# ADP-ribose 2'-phosphate

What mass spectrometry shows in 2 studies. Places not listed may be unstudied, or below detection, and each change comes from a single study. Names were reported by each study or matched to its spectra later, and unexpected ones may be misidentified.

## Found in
* cultured cells (Escherichia coli) — 1 study
* dorsal root ganglion (Mus musculus) — 1 study

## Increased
* L4-L5 dorsal root ganglia of adult mice injected with AAV9-Pirt; PP2Cm conditional knockout vs control: 3.2-fold (n=6)